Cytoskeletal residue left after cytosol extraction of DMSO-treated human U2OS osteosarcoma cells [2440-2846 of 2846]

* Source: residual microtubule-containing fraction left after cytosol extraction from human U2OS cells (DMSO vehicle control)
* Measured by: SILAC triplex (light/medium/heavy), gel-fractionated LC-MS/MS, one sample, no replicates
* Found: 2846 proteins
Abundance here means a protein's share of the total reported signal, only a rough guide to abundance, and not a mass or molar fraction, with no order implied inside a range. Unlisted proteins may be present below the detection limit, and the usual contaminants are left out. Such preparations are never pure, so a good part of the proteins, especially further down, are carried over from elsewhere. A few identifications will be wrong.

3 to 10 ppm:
gene	annotated in
ARHGEF11	cytoplasm and membrane
CEP128	cytoplasm and cytoskeleton
GTF2H2C/GTF2H2	nucleus
INTS13	nucleus and cytoplasm
KPNA1	cytoplasm and nucleus
LIMD1	cytoplasm and nucleus
NCAPG2	nucleus
PIK3R4	late endosome and cytoplasmic vesicle
SEL1L	endoplasmic reticulum
WFS1	endoplasmic reticulum and cytoplasmic vesicle

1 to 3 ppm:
symbol	annotated in
AAK1	cell membrane and membrane
ABHD10	mitochondrion
ACACA	cytoplasm and cytosol
ACAT2	cytoplasm and cytosol
ACD	nucleus and chromosome
ACO2	mitochondrion
ADH5	cytoplasm
ADSL	
AFG2A	cytoplasm and mitochondrion
AGO3	cytoplasm and p-body
AJUBA	cytoplasm and cytoskeleton
AKR7A2	mitochondrion and Golgi
AMOT/AMOTL1	cell junction and tight junction
AMOTL2	recycling endosome and cytoplasm
ANAPC2	
ANAPC5	nucleus and cytoplasm
ANKHD1	cytoplasm
ANXA4	zymogen granule membrane
AP3B1	cytoplasmic vesicle and clathrin-coated vesicle membrane
APOO	mitochondrion and secreted
APP	cell membrane and membrane
APRT	cytoplasm
ARL6IP4	nucleus and nucleolus
ARMCX3	mitochondrion and cytoplasm
ASH2L	nucleus
ASPM	cytoplasm and cytoskeleton
ATAD2B	nucleus
ATIC	cytoplasm and cytosol
ATL3	endoplasmic reticulum
ATP1B3	apical cell membrane and basolateral cell membrane
BAZ1A	nucleus
BICD2	Golgi and cytoplasm
BID	cytoplasm and mitochondrion
BMP2K	nucleus
BRAT1	nucleus and cytoplasm
CASC3	cytoplasm and perinuclear region
CCNY/CCNYL1	cell membrane and nucleus
CDC42BPB	cytoplasm and cell membrane
CENPH	nucleus and chromosome
CENPI	nucleus and chromosome
CENPK	nucleus and chromosome
CENPM	nucleus and cytoplasm
CENPS	nucleus and chromosome
CEP55	cytoplasm and cytoskeleton
CFAP74	cytoplasm and cytoskeleton
CGNL1	cell junction and tight junction
CHD5	nucleus and chromosome
CHMP1B	cytoplasm and cytosol
CHMP6	endomembrane system and endosome membrane
CIT	cytoplasm
CLOCK	nucleus and cytoplasm
CLPTM1L	endoplasmic reticulum
CNDP2	cytoplasm
CNPY2	endoplasmic reticulum
COG1	Golgi
COG2	Golgi
COG3	Golgi
COG7	Golgi
COLGALT1	endoplasmic reticulum
CPNE3/CPNE8/CPNE4/…	nucleus and cytoplasm
CTSA	lysosome
CUL5	nucleus
CUL7	cytoplasm and cytoskeleton
DCP1A	cytoplasm and p-body
DCTN5	cytoplasm and cytoskeleton
DDRGK1	endoplasmic reticulum
DDX60L	
DHX38	nucleus
DICER1	cytoplasm and perinuclear region
DLG5	cell junction and cell membrane
DNAJC13	early endosome and early endosome membrane
DPM1	endoplasmic reticulum
DROSHA	nucleus and nucleolus
DSN1	nucleus and chromosome
ECI1	mitochondrion
ECPAS	endoplasmic reticulum and endosome
EFR3A	cell membrane and cytoplasm
EIF2B2	cytoplasm and cytosol
EMC4	endoplasmic reticulum
EPB41L1	cytoplasm and cytoskeleton
ERO1A	endoplasmic reticulum and Golgi
ETFB	mitochondrion
EXOC6B	
EZHIP	nucleus and cytoplasm
FAHD2A/FAHD2B	mitochondrion
FAM83D	cytoplasm and cytoskeleton
FARSB	cytoplasm
FMR1	cytoplasm and cytoplasmic ribonucleoprotein granule
FOCAD	cell junction and focal adhesion
GABARAPL2	cytoplasmic vesicle and autophagosome
GFPT1	
GFUS	
GIT1	cytoplasm and synapse
GIT2	
GLIPR1	membrane
GLS	mitochondrion and cytoplasm
GNS	lysosome
GOSR1	Golgi
GPHN	postsynaptic cell membrane and cell membrane
GRPEL1	mitochondrion
GSN	cytoplasm and cytoskeleton
GSTM3	cytoplasm
HBS1L	cytoplasm
HCCS	mitochondrion and membrane
HDGF	nucleus and cytoplasm
HEBP1	cytoplasm
HECTD1	
HIRA	nucleus and pml body
HMOX2	microsome membrane and endoplasmic reticulum
HTRA2	mitochondrion and endoplasmic reticulum
ICE2	nucleus
IDH3B	mitochondrion
IMP4	nucleus and nucleolus
IMPA1	cytoplasm
INO80	cytoplasm and nucleus
INTS7	nucleus and chromosome
ITPR1	endoplasmic reticulum and cytoplasmic vesicle
ITSN2	cytoplasm
KANSL3	nucleus and mitochondrion
KCMF1	cytoplasm and late endosome
KDM2A	nucleus and nucleoplasm
KDM3B	nucleus
KIDINS220	membrane and late endosome
KIF23	nucleus and cytoplasm
KIF2A/KIF2B	cytoplasm and cytoskeleton
KIF4A/KIF4B	nucleus and cytoplasm
KLHL7	nucleus and cytoplasm
LARP7	nucleus and nucleoplasm
LGALS3BP	secreted and extracellular space
LNPEP	cell membrane and secreted
LRPAP1	rough endoplasmic reticulum lumen and endoplasmic reticulum
LSM14A	cytoplasm and p-body
LYPLA1	cytoplasm and cell membrane
MAOA	mitochondrion
MED11	nucleus
MED16	nucleus
MEN1	nucleus
MPP2	cytoplasm and cytoskeleton
MRM3	mitochondrion
MSH6	nucleus and chromosome
MT-ND4	mitochondrion
MYDGF	secreted and endoplasmic reticulum
MYORG	nucleus and endoplasmic reticulum
NAA15	cytoplasm and nucleus
NAA25	cytoplasm
NAA40	cytoplasm and nucleus
NAP1L4	nucleus and cytoplasm
NCAM1	cell membrane and secreted
NDUFS7	mitochondrion
NLN	mitochondrion and cytoplasm
NOA1	mitochondrion
NOL8	nucleus and nucleolus
NOM1	nucleus and nucleolus
NPC2	secreted and endoplasmic reticulum
NSDHL	endoplasmic reticulum and lipid droplet
NSF	cytoplasm
NUDT16L1	nucleus
NVL	nucleus and nucleoplasm
PAK4	cytoplasm
PARL	mitochondrion and nucleus
PARVA/PARVB	cell junction and focal adhesion
PBRM1	nucleus
PCF11	nucleus
PDF	mitochondrion
PEX16	peroxisome
PGP	
PLCD3	membrane and cytoplasm
PLOD1	rough endoplasmic reticulum membrane
PLXNB2	cell membrane
PM20D2	
POR	endoplasmic reticulum
PPP4R3B	cytoplasm and cytoskeleton
PPP6R2	cytoplasm
PRCP	lysosome
PRUNE2	cytoplasm
PSIP1	nucleus
PSMG1	cytoplasm and endoplasmic reticulum
PTPN23	nucleus and cytoplasm
PTPRG	membrane
RAB32	mitochondrion and cytoplasmic vesicle
RABGGTB	
RAD50	nucleus and chromosome
RASAL2	
RAVER2	nucleus and cytoplasm
RBFA	mitochondrion
RBM33	nucleus and cytoplasm
RC3H2	cytoplasm and p-body
RFX1	nucleus
RGPD8	
RHOT2	mitochondrion
RNF213	cytoplasm and cytosol
RPA3	nucleus
RRM2B	cytoplasm and nucleus
RTF2	chromosome
SAE1	nucleus
SAGE1	nucleus
SATB2	nucleus
SBF1	cytoplasm and perinuclear region
SCAF8	nucleus
SCD	endoplasmic reticulum
SCRN1	cytoplasm
SDHA	mitochondrion
SDHB	mitochondrion
SEC23A	cytoplasmic vesicle and copii-coated vesicle membrane
SEC23B	cytoplasmic vesicle and copii-coated vesicle membrane
SEC31A	cytoplasm and cytoplasmic vesicle
SEC61A2	endoplasmic reticulum
SEMA3C	secreted
SETDB1	nucleus and cytoplasm
SH3BP4	membrane and clathrin-coated pit
SHCBP1	midbody and cytoplasm
SHROOM1	cytoplasm and cytoskeleton
SIN3B	nucleus
SKA1	cytoplasm and cytoskeleton
SKIC3	cytoplasm and nucleus
SLC12A2	basolateral cell membrane
SLC1A4	membrane and melanosome
SLC25A12	mitochondrion
SLC35F2	membrane
SNX3	early endosome and cytoplasmic vesicle
SPAG9	cytoplasm and perinuclear region
SPOUT1	cytoplasm and cytoskeleton
SRI	cytoplasm and sarcoplasmic reticulum membrane
SRP54	nucleus and cytoplasm
STAM2	cytoplasm and early endosome membrane
STAT3	cytoplasm and nucleus
STT3B	endoplasmic reticulum
STX6	Golgi and recycling endosome membrane
STX8	membrane
SUPT7L	nucleus
SUPV3L1	nucleus and mitochondrion
TAF6	nucleus
TAF6L	nucleus
TCIRG1	membrane
TEAD4	nucleus
TERF2	nucleus and chromosome
TEX261	membrane
TK1	cytoplasm
TNPO3	nucleus and cytoplasm
TOPORS	nucleus and pml body
TP53I3	
TPRKB	cytoplasm and cytosol
TRIM24	nucleus and cytoplasm
TRIM37	chromosome and cytoplasm
TSPYL1	nucleus and nucleolus
TTYH3	cell membrane
TUBG1/TUBG2	cytoplasm and cytoskeleton
USF2	nucleus
USP11	nucleus and cytoplasm
USP22	nucleus and cytoplasm
VAC14	endosome membrane and microsome membrane
VAMP3/VAMP2	early endosome membrane and recycling endosome membrane
VPS51	Golgi and recycling endosome
WASHC5	cytoplasm and cytosol
WDHD1	nucleus and nucleoplasm
XPO7	cytoplasm and nucleus
YIF1B	endoplasmic reticulum and Golgi
YKT6	cytoplasm and cytosol
ZCCHC3	cytoplasm
ZEB1	nucleus
ZNF462	nucleus
ZNF507	nucleus
ZNF532	nucleus
ZNF687	cytoplasm and nucleus

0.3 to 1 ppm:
gene	annotated in
ACSL3	mitochondrion and peroxisome
ADK	nucleus and cytoplasm
AFG3L2	mitochondrion
AHCTF1	cytoplasm and nucleus
ALDH2	mitochondrion
ALG8	endoplasmic reticulum
AP3D1	cytoplasm and Golgi
APC	cell junction and adherens junction
ARFGEF1	cytoplasm and perinuclear region
ARHGEF40	cytoplasm
ARHGEF7	cell junction and focal adhesion
ATN1	nucleus and cytoplasm
CADM3	cell membrane and cell junction
CCNF	nucleus and cytoplasm
CDC42BPA	cytoplasm and cell projection
CDK8/CDK19	nucleus
CEP170B	cytoplasm and cytoskeleton
CHD7	nucleus and nucleolus
CNNM3	cell membrane
COPS3	cytoplasm and nucleus
CRYBG3	
DHCR24	endoplasmic reticulum and Golgi
DHRS7B	endoplasmic reticulum
DHX33	nucleus and nucleolus
DNAJB2	cytoplasm and nucleus
DPY19L1	endoplasmic reticulum
EHBP1L1	endosome
EIF2AK4	cytoplasm
ERCC6L	chromosome and centromere
FAM210A	membrane and mitochondrion
FAM91A1	Golgi and cytoplasmic vesicle
FERMT2	cytoplasm and cell cortex
FKBP8	mitochondrion
GAPVD1	membrane and endosome
GNL1	
GOLT1B	Golgi
GOSR2	Golgi and endoplasmic reticulum
GTF2A2	nucleus
HELZ2	cytoplasm
HMG20B	nucleus and chromosome
HSPBP1	
INTS10	nucleus
IPO11	cytoplasm and nucleus
KDM5C	nucleus
KIF18B	nucleus and cytoplasm
KIF21B	cytoplasm and cytoskeleton
KNSTRN	nucleus and chromosome
LACTB2	mitochondrion
LAGE3	cytoplasm and nucleus
LRRC8C	cell membrane and endoplasmic reticulum
MAT2B	
MED1	nucleus
MIA3	endoplasmic reticulum
MLH1	nucleus and chromosome
MLLT6	nucleus
MOB1A/MOB1B	
MORF4L2	nucleus
MRC2	membrane
MRPL12	mitochondrion
MRTFB	nucleus
MSMO1	endoplasmic reticulum
NCAPD3	nucleus
NDC80	nucleus and chromosome
NRF1	nucleus
NTPCR	
ORC3	nucleus and chromosome
PBX2	nucleus
PCLAF	nucleus and cytoplasm
PFAS	cytoplasm
PFKL	cytoplasm
PIGT	endoplasmic reticulum
PNPLA6	endoplasmic reticulum
POLA1	nucleus and cytoplasm
POLD1	nucleus
PPP4R3A	cytoplasm and cytoskeleton
PWWP2A	nucleus
PXMP2	peroxisome
RICTOR	cell membrane and endoplasmic reticulum
RMND1	mitochondrion
RPL37	cytoplasm
RPTOR	lysosome and cytoplasm
RRM1	cytoplasm
SACS	cytoplasm
SCYL2	cytoplasmic vesicle and clathrin-coated vesicle
SEC23IP	cytoplasmic vesicle and copii-coated vesicle membrane
SEC24B	cytoplasmic vesicle and copii-coated vesicle membrane
SEMA7A	cell membrane
SFXN4	mitochondrion
SLAIN2	cytoplasm and cytoskeleton
SLC25A17	cytoplasm and peroxisome
SLC25A22	mitochondrion
SMCHD1	chromosome
SMG1	nucleus and cytoplasm
SPG21	cytoplasm and cytosol
STAT1	cytoplasm and nucleus
SVIL	cell membrane and cytoplasm
SYNE2	nucleus and sarcoplasmic reticulum membrane
TGFB1I1	cell junction and focal adhesion
TMEM65	cell membrane and mitochondrion
TOP2B	nucleus and nucleolus
TRMT1	mitochondrion and nucleus
TRMT1L	nucleus and nucleolus
TSNAX	cytoplasm and perinuclear region
TTC27	
UBA2	cytoplasm and nucleus
UBE2O	cytoplasm and nucleus
UBE3A	cytoplasm and nucleus
UIMC1	nucleus
UNK	cytoplasm
URM1	cytoplasm
XPOT	nucleus and cytoplasm
ZFYVE16	cytoplasm and early endosome membrane
ZMYM1	nucleus
ZZZ3	nucleus

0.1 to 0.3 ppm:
gene	annotated in
ARFGEF2	cytoplasm and membrane
BCS1L	mitochondrion
GPRASP2	
GSR	mitochondrion and cytoplasm
LRRC8E	cell membrane and endoplasmic reticulum
NIBAN2	cytoplasm and cytosol
OSBPL9	late endosome membrane and Golgi
PATL1	cytoplasm and p-body
PPP6R1	cytoplasm
RAB3GAP2	cytoplasm and endoplasmic reticulum
SCAF4	nucleus
SHPRH	
SUN2	nucleus and endosome membrane
TAF5	nucleus
TBCD	cell junction and tight junction
TOMM5	mitochondrion
TUBGCP2	cytoplasm and cytoskeleton
TUBGCP3	cytoplasm and cytoskeleton

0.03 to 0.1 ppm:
gene	annotated in
PIEZO1	endoplasmic reticulum and cell membrane